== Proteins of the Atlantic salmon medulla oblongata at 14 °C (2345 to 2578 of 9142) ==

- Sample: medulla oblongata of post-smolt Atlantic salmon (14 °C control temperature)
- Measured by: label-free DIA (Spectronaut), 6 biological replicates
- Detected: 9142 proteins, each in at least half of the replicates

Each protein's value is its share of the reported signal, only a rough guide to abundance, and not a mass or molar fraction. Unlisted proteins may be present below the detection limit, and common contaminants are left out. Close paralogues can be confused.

- Ryanodine receptor 2-like isoform X1 (LOC106591814); 32 ppm
- Amino acid transporter (LOC106563909); 32 ppm
- CD99 antigen-like protein 2 isoform X1 (cd99l2); 32 ppm
- Protein mago nashi homolog (LOC106560432); 32 ppm
- NAD(P)H-hydrate epimerase (apoa1bp); 32 ppm
- Vacuolar protein sorting-associated protein VTA1 homolog (LOC106571414); 32 ppm
- Synaptotagmin (LOC106572421); 32 ppm
- Heterogeneous nuclear ribonucleoprotein Q isoform X1 (LOC106564860); 32 ppm
- Septin (LOC106573652); 31 ppm
- Pyridoxal kinase (PDXK); 31 ppm
- ARF GTPase-activating protein GIT1-like isoform X1 (LOC106612648); 31 ppm
- dTMP kinase (DTYMK); 31 ppm
- Short/branched chain specific acyl-CoA dehydrogenase, mitochondrial-like (LOC106577431); 31 ppm
- Small nuclear ribonucleoprotein E (RUXE); 31 ppm
- Aldose reductase-like isoform X1 (LOC106576053); 31 ppm
- DENN domain-containing protein 4B-like isoform X1 (LOC106580258); 31 ppm
- MAPK kinase 6c (mkk6c); 31 ppm
- MAGUK p55 subfamily member 3-like isoform X1 (LOC106607511); 31 ppm
- Enoyl-CoA delta isomerase 2, mitochondrial-like isoform X1 (PECI); 31 ppm
- Thioredoxin (THIO); 31 ppm
- Tricarboxylate transport protein, mitochondrial-like (LOC106580422); 31 ppm
- Vesicular inhibitory amino acid transporter-like (LOC106582678); 31 ppm
- ribose-phosphate diphosphokinase (prps1); 31 ppm
- Hydroxymethylglutaryl-CoA lyase, mitochondrial (LOC106578367); 31 ppm
- Tripartite motif-containing protein 2 isoform X1 (LOC106602744); 31 ppm
- ATP-binding cassette sub-family F member 3-like (LOC106612436); 31 ppm
- Plasminogen activator inhibitor 1 RNA-binding protein-like isoform X2 (LOC106568726); 31 ppm
- Acyl-coenzyme A thioesterase 9, mitochondrial-like isoform X1 (LOC106590485); 31 ppm
- Secretory carrier-associated membrane protein (LOC106570091); 31 ppm
- COP9 signalosome complex subunit 1 isoform X1 (gps1); 31 ppm
- Galectin (LOC106603286); 31 ppm
- Glutamate receptor (LOC106605492); 31 ppm
- Protein-serine/threonine kinase (LOC106578452); 31 ppm
- F-actin-capping protein subunit alpha (LOC106566046); 31 ppm
- Endophilin-A2 isoform X1 (sh3gl1); 31 ppm
- Cadherin-2-like (LOC106599706); 31 ppm
- Solute carrier family 2, facilitated glucose transporter member 1-like isoform X1 (LOC106605841); 31 ppm
- Host cell factor 1-like (LOC106572922); 31 ppm
- Integral membrane protein GPR177 isoform X1 (gp177); 31 ppm
- Guanine nucleotide-binding protein G(Z) subunit alpha (LOC106563207); 31 ppm
- Metaxin (mtx1); 31 ppm
- Mitogen-activated protein kinase kinase kinase kinase 4-like isoform X1 (LOC106574534); 31 ppm
- Tissue factor (LOC106578489); 31 ppm
- Actin-binding LIM protein 2-like isoform X1 (LOC106577496); 31 ppm
- Tetraspanin-9-like isoform X1 (LOC106561385); 31 ppm
- Leucine-rich repeat-containing protein 4B-like (LOC106601542); 31 ppm
- M-AAA protease-interacting protein 1, mitochondrial (cssa25h2orf47); 31 ppm
- Syntenin-1-like (LOC106572119); 31 ppm
- cGMP-dependent 3',5'-cyclic phosphodiesterase-like (LOC106613237); 31 ppm, seen in 5 of 6
- CaM kinase-like vesicle-associated protein (LOC106565986); 31 ppm
- Nudix hydrolase 20, chloroplastic-like (LOC106572041); 31 ppm
- Succinyl-CoA:3-ketoacid-coenzyme A transferase (LOC106580620); 31 ppm
- Protein TANC1-like isoform X1 (LOC106575157); 31 ppm
- Ninjurin-2-like (LOC106609835); 31 ppm
- Dual specificity mitogen-activated protein kinase kinase 4-like isoform X1 (LOC106601504); 31 ppm
- CUGBP Elav-like family member 2 isoform X1 (LOC106561659); 31 ppm
- Neuroserpin (NEUS); 31 ppm
- 5'-nucleotidase domain-containing protein 3-like (LOC106573039); 30 ppm
- C-Jun-amino-terminal kinase-interacting protein 4-like (LOC106601728); 30 ppm
- Acetyl-CoA carboxylase kinase (prkaa2); 30 ppm
- 40S ribosomal protein S27 (LOC106605923); 30 ppm
- Ras-related protein R-Ras2 isoform X1 (LOC106587534); 30 ppm
- NADH dehydrogenase [ubiquinone] iron-sulfur protein 8, mitochondrial (LOC106611680); 30 ppm
- Junction plakoglobin-like isoform X1 (LOC106600820); 30 ppm
- Scaffold attachment factor B2-like isoform X1 (LOC106613692); 30 ppm
- Tripartite motif-containing protein 3-like isoform X1 (LOC106612871); 30 ppm
- N-acetyltransferase 9 (nat9); 30 ppm
- Nuclear receptor-binding protein 2-like (LOC106590177); 30 ppm
- Calcium-transporting ATPase (atp2a2); 30 ppm
- Ganglioside-induced differentiation-associated protein 1 isoform X1 (gdap1); 30 ppm
- StAR-related lipid transfer protein 5 (STAR5); 30 ppm
- IQ motif and SEC7 domain-containing protein 2-like (LOC106567312); 30 ppm
- Ras-related protein Rab-3C isoform X1 (rab3c); 30 ppm
- Pleiotrophin-like (LOC106609498); 30 ppm
- Trans-2-enoyl-CoA reductase, mitochondrial (MECR); 30 ppm
- Cytochrome c oxidase subunit 7A-related protein, mitochondrial-like (COX7R); 30 ppm
- Fatty acid synthase (LOC106610271); 30 ppm
- MACRO domain-containing protein 1 isoform X1 (macd1); 30 ppm
- Glutaredoxin-1 (LOC106565191); 30 ppm
- RNA-binding protein 45-like (LOC106582466); 30 ppm
- T-complex protein 1 subunit zeta-like (LOC106581054); 30 ppm
- Disks large homolog 3-like isoform X1 (LOC106604729); 30 ppm
- Haloacid dehalogenase-like hydrolase domain-containing protein 3 (hdhd3); 30 ppm
- Eukaryotic translation initiation factor 2 subunit 2 (IF2B); 30 ppm
- RRP12-like protein isoform X1 (rrp12); 30 ppm, seen in 5 of 6
- ribose-5-phosphate isomerase (LOC106600683); 30 ppm
- Thioredoxin-like 1 (txnl1); 30 ppm
- Mitochondrial carrier homolog 1-like (LOC106572175); 30 ppm
- Phenylalanine--tRNA ligase beta subunit (LOC106581314); 30 ppm
- Neurexin 3 isoform X1 (nrxn3); 30 ppm
- Wiskott-Aldrich syndrome protein family member (LOC106602952); 30 ppm
- ATP synthase F1 subunit epsilon (LOC106588193); 30 ppm
- Skin secretory protein xP2-like (LOC106587278); 30 ppm
- Tyrosine-protein phosphatase non-receptor type 23-like isoform X1 (LOC106605337); 30 ppm
- Beta-Ala-His dipeptidase (CNDP1); 30 ppm
- Cortactin-binding protein 2-like isoform X1 (LOC106561548); 30 ppm
- Ras-related protein Rab-39B-like (LOC106578049); 30 ppm
- Aldehyde dehydrogenase (aldh3a2); 30 ppm
- Tyrosine-protein kinase (LOC106571317); 30 ppm
- Guanine nucleotide exchange factor MSS4-like (LOC106583260); 30 ppm
- Synaptophysin-like protein 1 (LOC106583473); 30 ppm
- Protein phosphatase 1H-like isoform X1 (LOC106560995); 30 ppm
- Gelsolin-like (LOC106568976); 30 ppm
- Protein phosphatase 1 regulatory subunit 14B-like (LOC106571138); 30 ppm
- Vesicle-fusing ATPase (LOC106589298); 30 ppm
- Thioesterase superfamily member 2 (THEM2); 30 ppm
- Adenylate kinase isoenzyme 5 (ak5); 30 ppm
- E2 ubiquitin-conjugating enzyme (ube2k); 30 ppm
- ATP-dependent 6-phosphofructokinase (LOC106582566); 30 ppm
- Serine/arginine-rich splicing factor 5-like isoform X1 (LOC106571090); 29 ppm
- Guanine nucleotide exchange factor MSS4-like (LOC106565422); 29 ppm
- Dolichyl-diphosphooligosaccharide--protein glycosyltransferase subunit DAD1 (DAD1); 29 ppm
- Peptide-methionine (R)-S-oxide reductase (LOC106576618); 29 ppm
- Lamin-B1 (lmnb1); 29 ppm
- Collagen alpha-1(XIV) chain-like (LOC106573090); 29 ppm
- Ras-related protein Rab-5B-like (LOC106582368); 29 ppm
- MICOS complex subunit (LOC106590488); 29 ppm
- Hcp beta-lactamase-like protein C1orf163 homolog (CA163); 29 ppm
- CLIP-associating protein 1-like isoform X1 (LOC106582358); 29 ppm
- Serine/threonine-protein phosphatase (LOC106613338); 29 ppm
- DNA replication licensing factor MCM2 (LOC106583719); 29 ppm
- Diacylglycerol kinase (LOC106567181); 29 ppm
- AP complex subunit sigma (LOC106580606); 29 ppm
- Carboxylic ester hydrolase (LOC100380756); 29 ppm
- Proteasome subunit alpha type (LOC106580837); 29 ppm
- protein-histidine N-methyltransferase (LOC106602337); 29 ppm
- Long-chain-fatty-acid--CoA ligase 3-like (LOC106613121); 29 ppm
- Sorbitol dehydrogenase (LOC106562152); 29 ppm
- Retinol-binding protein 1-like isoform X2 (LOC106568934); 29 ppm
- RING-type E3 ubiquitin transferase (trim36); 29 ppm
- 40S ribosomal protein S24 (LOC106577218); 29 ppm
- Catenin alpha-1-like (LOC106599912); 29 ppm
- Canopy homolog 2 (CNPY2); 29 ppm
- Translocon-associated protein subunit alpha (ssr1); 29 ppm
- Protein LEG1 homolog (LOC106571352); 29 ppm
- SE-cephalotoxin-like isoform X1 (LOC106605295); 29 ppm
- 40S ribosomal protein S28 (RS28); 29 ppm
- Serine/arginine-rich splicing factor 7-like isoform X1 (LOC106580853); 29 ppm
- isopentenyl-diphosphate Delta-isomerase (idi1); 29 ppm
- Aminomethyltransferase (LOC106566775); 29 ppm
- MAGUK p55 subfamily member 2-like isoform X1 (LOC106579259); 29 ppm
- Transgelin (LOC106567831); 29 ppm
- Alpha-soluble NSF attachment protein isoform X1 (napa); 29 ppm
- Thioredoxin, mitochondrial-like isoform X1 (LOC106607030); 29 ppm
- Leucine-rich glioma-inactivated protein 1 (LGI1); 29 ppm
- ER membrane protein complex subunit 6 (TMM93); 29 ppm
- Kinesin-like protein (LOC106590040); 29 ppm
- Guanine nucleotide-binding protein subunit alpha-11 isoform X2 (LOC106613802); 29 ppm
- Iron-sulfur cluster assembly 1 homolog, mitochondrial (LOC106570962); 29 ppm
- Cytosolic 5-nucleotidase 1A (5NT1A); 29 ppm
- Renin receptor (LOC106586710); 29 ppm
- 3-dehydrosphinganine reductase (LOC106569188); 29 ppm
- Iron-sulfur cluster assembly 2 homolog, mitochondrial (ISCA2); 29 ppm
- Purine nucleoside phosphorylase (LOC106569594); 29 ppm
- Septin (LOC106612227); 29 ppm
- AP complex subunit sigma (LOC106593481); 29 ppm
- Eukaryotic translation initiation factor 6 (IF6); 29 ppm
- Transmembrane emp24 domain-containing protein 10-like (LOC106608292); 29 ppm
- Septin (LOC106570300); 29 ppm
- Cell adhesion molecule 3-like isoform X1 (LOC106569583); 29 ppm
- Peptidyl-prolyl cis-trans isomerase (PPIH); 29 ppm
- Neurobeachin-like isoform X1 (LOC106612894); 29 ppm
- Reticulon (rtn3); 29 ppm
- Integrin alpha-V (itgav); 29 ppm
- Serine/threonine-protein phosphatase PGAM5, mitochondrial-like (LOC106580464); 29 ppm
- Dihydropyrimidinase-related protein 2-like (LOC106563122); 29 ppm
- Kinesin-like protein (LOC106586321); 29 ppm
- Calcium-binding mitochondrial carrier protein SCaMC-1-like (LOC106569690); 29 ppm
- Annexin (anx11); 29 ppm
- Cdc42 effector protein 4-like (LOC106602028); 29 ppm
- Pyridoxal phosphate homeostasis protein (PROSC); 29 ppm
- Methionine aminopeptidase (AMPM1); 29 ppm
- Serine/threonine-protein kinase 38-like (LOC106576417); 29 ppm
- Acyl-CoA-binding domain-containing protein 6 (LOC106584314); 29 ppm
- NADH dehydrogenase [ubiquinone] 1 beta subcomplex subunit 2, mitochondrial (NDUB2); 29 ppm
- Ankyrin-3-like isoform X1 (LOC106607745); 29 ppm
- Sodium/potassium-transporting ATPase subunit beta (LOC106603606); 29 ppm
- THAP domain-containing protein 4 (thap4); 29 ppm
- Nucleoside diphosphate-linked moiety X motif 17 (LOC106580095); 29 ppm
- Tubulin gamma chain (LOC106607316); 29 ppm
- Oxysterol-binding protein (LOC106613854); 29 ppm
- BCL2-associated athanogene 6 (bag6); 29 ppm
- 60S ribosomal protein L10 (RL10); 29 ppm
- Diacylglycerol kinase (LOC106611706); 28 ppm
- Eukaryotic translation initiation factor 3 subunit K (EIF3K); 28 ppm
- Catechol O-methyltransferase domain-containing protein 1 (CMTD1); 28 ppm
- Protein FAM210A (fam210a); 28 ppm
- Copine-4 isoform X1 (LOC106574842); 28 ppm
- Integrin beta (ITB1); 28 ppm
- SPARC (sparc); 28 ppm
- Rho GTPase-activating protein 44-like (LOC106606243); 28 ppm
- Lysosome-associated membrane glycoprotein 1-like (LOC106581974); 28 ppm
- Plexin-B1-like (LOC106566976); 28 ppm
- Elongation factor G, mitochondrial (gfm1); 28 ppm
- Heme-binding protein 2-like (LOC106608028); 28 ppm
- Programmed cell death 6-interacting protein-like (LOC106593672); 28 ppm
- UBX domain-containing protein 1-like (LOC106612087); 28 ppm
- Prolyl endopeptidase (LOC106571155); 28 ppm
- Oxysterol-binding protein (osbpl8); 28 ppm
- Protein transport protein SEC23 (sec23a); 28 ppm
- Disks large homolog 1 isoform X1 (dlg1); 28 ppm
- ATP-binding cassette sub-family E member 1 (ABCE1); 28 ppm
- Rab GDP dissociation inhibitor (gdi2); 28 ppm
- Adenylate kinase isoenzyme 1-like (LOC106596444); 28 ppm
- Wiskott-Aldrich syndrome protein family member (wasf1); 28 ppm
- Phosphatidylinositol-binding clathrin assembly protein-like isoform X1 (LOC106609054); 28 ppm
- propionate--CoA ligase (LOC106572255); 28 ppm
- Intercellular adhesion molecule 2-like (LOC106607215); 28 ppm
- Guanine nucleotide-binding protein G(K) subunit alpha (GNAI3); 28 ppm
- Guanine nucleotide-binding protein subunit beta-5-like (LOC106584742); 28 ppm
- Transporter (LOC106566236); 28 ppm
- Sodium-coupled neutral amino acid transporter 3-like isoform X1 (LOC106565568); 28 ppm
- NAD kinase 2, mitochondrial (LOC106563865); 28 ppm
- Neuronal-specific septin-3-like (LOC106606337); 28 ppm
- Ankyrin-2-like (LOC106591060); 28 ppm
- Unconventional myosin-VI (LOC106571274); 28 ppm
- Nitrilase homolog 2 (NIT2); 28 ppm
- Eukaryotic translation initiation factor 4 gamma 1-like (LOC106576473); 28 ppm
- Peripheral plasma membrane protein CASK-like (LOC106574738); 28 ppm
- Coronin (LOC106608653); 28 ppm
- AMP deaminase (LOC106587203); 28 ppm
- Alpha-2-HS-glycoprotein-like (LOC106598792); 28 ppm
- Interferon-inducible double-stranded RNA-dependent protein kinase activator A homolog (LOC106586253); 28 ppm
- Xylose isomerase (LOC106605545); 28 ppm
- Glutamate--cysteine ligase (gsh1); 28 ppm
- Ferrochelatase (fech); 28 ppm
- Ryanodine receptor 3-like isoform X1 (LOC106587081); 28 ppm
- COP9 signalosome complex subunit 6 (CSN6); 28 ppm
- Carbonic anhydrase (ca5a); 28 ppm
- CAP-Gly domain-containing linker protein 1-like isoform X1 (LOC106580364); 28 ppm
- Syntaxin-binding protein 2-like (LOC106600924); 28 ppm
- 1-phosphatidylinositol 4-kinase (pi4ka); 28 ppm
- OX-2 membrane glycoprotein (OX2G); 28 ppm
- Methylcrotonoyl-CoA carboxylase subunit alpha, mitochondrial (MCCA); 28 ppm